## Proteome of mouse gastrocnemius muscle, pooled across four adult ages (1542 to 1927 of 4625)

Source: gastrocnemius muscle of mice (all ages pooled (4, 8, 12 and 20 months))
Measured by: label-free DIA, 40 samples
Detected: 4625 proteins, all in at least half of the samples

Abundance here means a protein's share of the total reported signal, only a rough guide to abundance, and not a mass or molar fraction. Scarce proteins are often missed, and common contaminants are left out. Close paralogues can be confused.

1542. Psmd5  23 ppm
1543. Pecr  22 ppm
1544. Fkbp4  22 ppm
1545. Rpl3  22 ppm
1546. Htra2  22 ppm
1547. Fitm2  22 ppm
1548. Prorsd1  22 ppm
1549. Nae1  22 ppm
1550. Dynlrb1  22 ppm
1551. Tln2  22 ppm
1552. Actr1a  22 ppm
1553. Ppp5c  22 ppm
1554. Cisd3  22 ppm
1555. Perm1  22 ppm
1556. Rbbp7  22 ppm
1557. Sncg  22 ppm
1558. Hdc  22 ppm, found in 37 of 40
1559. Dynlt3  22 ppm
1560. Actn4  22 ppm
1561. Hmox2  22 ppm
1562. Myorg  22 ppm
1563. Sephs1  22 ppm
1564. Eci2  22 ppm
1565. Plaa  22 ppm
1566. Atp6v1g1  22 ppm
1567. Csad  22 ppm, found in 39 of 40
1568. Ociad1  22 ppm
1569. Rps15  22 ppm
1570. Dazap1  22 ppm
1571. Lman1  22 ppm
1572. Pmpca  22 ppm
1573. Spryd4  22 ppm
1574. Creg1  22 ppm
1575. Thop1  22 ppm
1576. mt-Nd2  22 ppm
1577. Nomo1  22 ppm
1578. Kpna1  22 ppm
1579. Exosc10  22 ppm, found in 37 of 40
1580. Mtatp6  22 ppm
1581. Slc25a27  22 ppm, found in 38 of 40
1582. Kif5b  22 ppm
1583. Mettl26  22 ppm
1584. Nsf  22 ppm
1585. G6pc3  22 ppm
1586. Hsd11b1  22 ppm
1587. Dguok  22 ppm
1588. Pafah1b2  22 ppm
1589. Coro1c  22 ppm
1590. Bckdhb  21 ppm
1591. Tbl1x  21 ppm
1592. Pptc7  21 ppm
1593. Eml6  21 ppm, found in 28 of 40
1594. Uchl5  21 ppm
1595. Ndufaf3  21 ppm
1596. Ptrhd1  21 ppm
1597. Lgals3bp  21 ppm
1598. Ctnnb1  21 ppm
1599. Xdh  21 ppm
1600. Zmpste24  21 ppm
1601. Dync1li1  21 ppm
1602. Lmnb2  21 ppm
1603. Tpd52l2  21 ppm
1604. Eif2b3  21 ppm
1605. Commd3  21 ppm
1606. Gstz1  21 ppm
1607. Hspbp1  21 ppm
1608. Dnah7a  21 ppm
1609. Acy1  21 ppm
1610. Rnf114  21 ppm
1611. Pdcl3  21 ppm
1612. Rrm1  21 ppm
1613. Tmx2  21 ppm
1614. Copa  21 ppm
1615. Nedd4  21 ppm
1616. Myh9  21 ppm
1617. Taco1  21 ppm
1618. Pak1  21 ppm
1619. Pm20d2  21 ppm
1620. Otud6b  21 ppm
1621. Acss1  21 ppm
1622. Igkv6-13  21 ppm
1623. Sri  21 ppm
1624. Clpb  21 ppm
1625. Nptn  21 ppm
1626. Cars1  21 ppm
1627. Ilk  21 ppm
1628. Itih3  21 ppm
1629. Pabpc1  21 ppm
1630. Stt3b  21 ppm
1631. Impdh2  21 ppm
1632. Amd2/Amd1  21 ppm
1633. Eif3c  21 ppm
1634. S100a1  21 ppm
1635. Mtpn  21 ppm
1636. Tardbp  20 ppm
1637. Pdia4  20 ppm
1638. Prpsap1  20 ppm
1639. Ufc1  20 ppm
1640. Synj2bp  20 ppm
1641. Trmt112  20 ppm, found in 39 of 40
1642. Tmem151a  20 ppm, found in 39 of 40
1643. Asl  20 ppm
1644. Alpk3  20 ppm
1645. Ehbp1l1  20 ppm
1646. Pcyt1a  20 ppm
1647. Inmt  20 ppm
1648. Clptm1  20 ppm
1649. Mat2b  20 ppm
1650. Ganab  20 ppm
1651. Tmx3  20 ppm
1652. Lsm4  20 ppm
1653. Vps4a  20 ppm
1654. Agpat1  20 ppm
1655. Hspa1l  20 ppm
1656. Acly  20 ppm
1657. Ostc  20 ppm
1658. Entpd2  20 ppm
1659. Hnrnpc  20 ppm
1660. Itga5  20 ppm
1661. Ddx19a  20 ppm
1662. Lipe  20 ppm
1663. Gcn1  20 ppm
1664. Cenpv  20 ppm
1665. Ogt  20 ppm
1666. Clu  20 ppm
1667. Crkl  20 ppm
1668. Ighv1-26  20 ppm
1669. Itgb6  20 ppm, found in 21 of 40
1670. Ctps1  20 ppm
1671. Myo1c  20 ppm
1672. Bag2  20 ppm
1673. Vbp1  20 ppm
1674. Eif1  20 ppm
1675. Nek9  19 ppm
1676. Chmp4b  19 ppm
1677. Farsb  19 ppm
1678. Arfgap2  19 ppm
1679. Nt5dc3  19 ppm
1680. Bcam  19 ppm
1681. Crip2  19 ppm
1682. Lamp2  19 ppm
1683. Hk3  19 ppm, found in 36 of 40
1684. Mospd1  19 ppm
1685. Pals2  19 ppm
1686. Srrm2  19 ppm
1687. Tom1l2  19 ppm
1688. Tm9sf2  19 ppm
1689. Snap23  19 ppm
1690. Kcnj11  19 ppm
1691. Celf1  19 ppm
1692. Rcc1  19 ppm
1693. Rab14  19 ppm
1694. Ipo7  19 ppm
1695. Cast  19 ppm
1696. Mapkapk2  19 ppm
1697. Popdc2  19 ppm
1698. Cr1l  19 ppm
1699. Hm13  19 ppm
1700. Prkcq  19 ppm
1701. Acp6  19 ppm
1702. Clcn1  19 ppm
1703. Lemd2  19 ppm
1704. Serpinf2  19 ppm
1705. Arpc3  19 ppm
1706. Srprb  19 ppm
1707. Ppme1  19 ppm
1708. Pacsin2  19 ppm
1709. Vkorc1l1  19 ppm
1710. Uqcc2  19 ppm
1711. Rabggta  19 ppm
1712. Elavl1  19 ppm
1713. Sult2b1  19 ppm, found in 38 of 40
1714. Tapt1  19 ppm
1715. Nenf  19 ppm
1716. Srsf2  19 ppm
1717. Farsa  19 ppm
1718. Drg1  19 ppm
1719. Adrm1  19 ppm
1720. Lamtor3  19 ppm
1721. Sord  19 ppm
1722. Dnm2  19 ppm
1723. Ccdc47  19 ppm
1724. Lrg1  19 ppm
1725. Snx3  19 ppm
1726. Opa3  19 ppm
1727. Diaph1  19 ppm
1728. H2-D1  19 ppm
1729. Khk  19 ppm
1730. Mrpl46  19 ppm
1731. Tmem65  19 ppm
1732. Vps29  19 ppm
1733. Nefm  19 ppm
1734. Azgp1  19 ppm
1735. Blvrb  19 ppm
1736. Kcna7  19 ppm
1737. Fkbp2  19 ppm
1738. Cap1  18 ppm
1739. Rras  18 ppm
1740. Epb41  18 ppm
1741. Tbc1d17  18 ppm
1742. Msi2  18 ppm
1743. Enpp3  18 ppm, found in 37 of 40
1744. Bpnt2  18 ppm
1745. Tacc2  18 ppm
1746. Mfsd3  18 ppm
1747. Ssr3  18 ppm
1748. Tmem167a  18 ppm
1749. Arih1  18 ppm
1750. Srsf4  18 ppm
1751. Lias  18 ppm
1752. Ctbp1  18 ppm
1753. Vps25  18 ppm
1754. Snrpb/Snrpn  18 ppm
1755. Prpsap2  18 ppm
1756. Bag6  18 ppm
1757. Hnrnpr  18 ppm
1758. Pls1  18 ppm
1759. Ppif  18 ppm
1760. Cps1  18 ppm, found in 39 of 40
1761. Eif2a  18 ppm
1762. Ass1  18 ppm, found in 39 of 40
1763. Crot  18 ppm
1764. Nmnat3  18 ppm
1765. Eif4b  18 ppm
1766. Apoe  18 ppm
1767. Cluh  18 ppm
1768. Csrp1  18 ppm
1769. Erap1  18 ppm
1770. Naa50  18 ppm
1771. Tmem161a  18 ppm
1772. Cutc  18 ppm
1773. Txnrd2  18 ppm
1774. Thtpa  18 ppm
1775. Myo18a  18 ppm
1776. Sntb1  18 ppm
1777. Aga  18 ppm
1778. Mipep  18 ppm
1779. Snrpd2  18 ppm
1780. Hp  18 ppm, found in 36 of 40
1781. Rab6a  18 ppm
1782. Mrpl18  18 ppm
1783. Comtd1  17 ppm
1784. Echdc1  17 ppm
1785. Lamtor5  17 ppm
1786. Sorbs2  17 ppm
1787. Cdc37  17 ppm
1788. Timm21  17 ppm
1789. Iba57  17 ppm
1790. Eif3f  17 ppm
1791. Pfdn6  17 ppm
1792. Yap1  17 ppm
1793. Tsg101  17 ppm
1794. Gsk3a  17 ppm
1795. H6pd  17 ppm
1796. Col4a1  17 ppm
1797. Igkv4-55  17 ppm
1798. Hrg  17 ppm
1799. Sis  17 ppm, found in 36 of 40
1800. Cavin3  17 ppm
1801. Timm50  17 ppm
1802. Mylk  17 ppm
1803. Pank4  17 ppm
1804. Phykpl  17 ppm
1805. F2  17 ppm
1806. Gda  17 ppm
1807. Mcu  17 ppm
1808. Gsk3b  17 ppm
1809. Npepl1  17 ppm
1810. Hikeshi  17 ppm
1811. Otc  17 ppm, found in 37 of 40
1812. Trim28  17 ppm
1813. Mars1  17 ppm
1814. Dync1i2  17 ppm
1815. Ap2a1  17 ppm
1816. Flnb  17 ppm
1817. Abhd14b  17 ppm
1818. Usp47  17 ppm
1819. Lpcat3  17 ppm
1820. Btf3l4  17 ppm
1821. Tubb2b  17 ppm
1822. Srbd1  17 ppm
1823. Hook3  17 ppm
1824. Denr  17 ppm
1825. Phospho1  17 ppm
1826. Actbl2  17 ppm
1827. Fcgbp  17 ppm
1828. Gng12  17 ppm
1829. Nbr1  17 ppm, found in 39 of 40
1830. Asah1  17 ppm
1831. Prkca  17 ppm
1832. Eif5  17 ppm
1833. Tmem205  17 ppm, found in 39 of 40
1834. Agpat5  17 ppm, found in 38 of 40
1835. Por  17 ppm
1836. Smtn  17 ppm
1837. Cbx3  17 ppm
1838. Lsmem2  16 ppm
1839. Pdia5  16 ppm
1840. Lzic  16 ppm
1841. Plp1  16 ppm
1842. Chmp2a  16 ppm
1843. Ruvbl2  16 ppm
1844. Mrps5  16 ppm
1845. Snx12  16 ppm
1846. Tma7  16 ppm
1847. Rrbp1  16 ppm
1848. Gde1  16 ppm
1849. Clca4a  16 ppm, found in 23 of 40
1850. Cd38  16 ppm
1851. Cpne1  16 ppm
1852. Tmem33  16 ppm
1853. Tmem126a  16 ppm
1854. Atp2b1  16 ppm
1855. Slc16a1  16 ppm
1856. Dnajc19  16 ppm
1857. Ppp2r5a  16 ppm
1858. Acox1  16 ppm
1859. Ly75  16 ppm, found in 39 of 40
1860. Lama4  16 ppm
1861. Cul2  16 ppm
1862. Matr3  16 ppm
1863. Fam98a  16 ppm
1864. Mapre1  16 ppm
1865. Pdcd6  16 ppm
1866. Sqstm1  16 ppm
1867. Pdk4  16 ppm
1868. Npc2  16 ppm
1869. Chchd10  16 ppm
1870. Ddah1  16 ppm
1871. Fetub  16 ppm
1872. Lactb2  16 ppm
1873. Tomm34  16 ppm
1874. Isca2  16 ppm
1875. Iscu  16 ppm
1876. Eif3d  16 ppm
1877. Slc27a1  16 ppm
1878. Xpo7  16 ppm
1879. Bcap29  16 ppm
1880. St3gal6  16 ppm
1881. Prdx4  16 ppm
1882. Dync1li2  16 ppm
1883. Capn7  16 ppm
1884. Cntnap4  16 ppm, found in 35 of 40
1885. Stx12  16 ppm
1886. Ranbp1  16 ppm
1887. Art1  16 ppm
1888. Mff  16 ppm
1889. Sh3bgrl3  16 ppm
1890. Svil  16 ppm
1891. Ndufaf5  16 ppm
1892. Tra2b  16 ppm
1893. Slc25a24  16 ppm
1894. Vmp1  16 ppm
1895. Dhrs1  16 ppm
1896. Gm45861  16 ppm
1897. Pin1  16 ppm
1898. Tsn  16 ppm
1899. Lrrc38  16 ppm
1900. Armt1  16 ppm
1901. Actl6a  16 ppm
1902. Tatdn1  16 ppm
1903. Gimap4  16 ppm
1904. Nfs1  16 ppm
1905. Txndc12  16 ppm
1906. Ces1f  16 ppm, found in 37 of 40
1907. Prmt5  15 ppm
1908. Sephs2  15 ppm
1909. Cav3  15 ppm
1910. Anpep  15 ppm
1911. Nono  15 ppm
1912. Gspt1  15 ppm
1913. Postn  15 ppm
1914. Ppic  15 ppm
1915. Lpp  15 ppm
1916. Klhl33  15 ppm
1917. Asb2  15 ppm
1918. Ppp6c  15 ppm
1919. Alyref  15 ppm
1920. Rdh14  15 ppm
1921. Uqcc1  15 ppm
1922. Plcd4  15 ppm
1923. Fam83h  15 ppm
1924. Tmem143  15 ppm
1925. Ppp1cc  15 ppm
1926. Man2a2  15 ppm
1927. Aarsd1  15 ppm